Hnf1a (Hepatocyte nuclear factor 1-alpha) in Mus musculus

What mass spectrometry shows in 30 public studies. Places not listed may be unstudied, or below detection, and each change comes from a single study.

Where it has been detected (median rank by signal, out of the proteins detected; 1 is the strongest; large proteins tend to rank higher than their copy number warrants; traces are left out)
• intestinal crypts	#1300 of 4100 (1 study)
• intestine	#3000 of 7600 (3 studies, 2500 to 4500)
• hepatocytes	#3200 of 5300 (2 studies, 1900 to 4500)
• kidney	#4000 of 7400 (7 studies, 2900 to 5000)
• liver	#3900 of 6500 (18 studies, middle half 3000 to 4400)
• small intestine	#3500 of 5200 (1 study)
• intestinal epithelial cells	#4500 of 7300 (1 study)
• colon epithelium (Mus musculus with Citrobacter rodentium)	#4200 of 6300 (1 study)
• Hepa 1-6 cells	#5200 of 7800 (1 study)

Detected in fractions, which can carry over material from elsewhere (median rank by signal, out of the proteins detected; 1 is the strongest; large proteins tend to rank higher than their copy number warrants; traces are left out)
• kidney, nuclear extract	#2100 of 7200 (1 study)

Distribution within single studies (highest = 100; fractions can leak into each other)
• kidney 100, liver 62, brain 24

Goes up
• wild-type Citrobacter rodentium infection vs uninfected [intestinal epithelial cells isolated from the colon of mice]: 1.3-fold (n=2)

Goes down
• wild-type C. rodentium-attached cells (6 dpi) vs uninfected [EpCAM+ colonic epithelial cells sorted from distal colon of C57BL/6 mice]: 1.5-fold (n=3)
• CRM12 C. rodentium-attached cells (6 dpi) vs uninfected [EpCAM+ colonic epithelial cells sorted from distal colon of C57BL/6 mice]: 1.5-fold (n=3)
• 6-AN/Cys@ZIF-8 (24 h) vs untreated [mouse Hepa1-6 hepatoma cells]: 1.7-fold (n=4)
• liver-specific Uox knockout vs control [kidney of mice with hepatocyte-specific Uox deletion and control mice]: 1.5-fold (n=6)
• 24 h 2D culture of primary hepatocytes vs whole liver [primary hepatocytes isolated from liver of adult male C57BL/6NTac mice and 2D-cultured vs liver of adult male C57BL/6NTac mice]: 4.3-fold (n=8)

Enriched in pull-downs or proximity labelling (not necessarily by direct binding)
• HNF1B pull-down vs IgG control [chromatin immunoprecipitates from formaldehyde-crosslinked kidney of C57BL/6N mice]: 71-fold (n=4)

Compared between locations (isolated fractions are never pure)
• kidney vs brain [Mus musculus]: 4.1-fold higher (n=2)
• kidney vs liver, ZT4 [Mus musculus nuclear extract]: 1.8-fold higher (n=3)
• lung vs liver, ZT7 [Mus musculus nuclear extract]: 1.9-fold lower (n=3)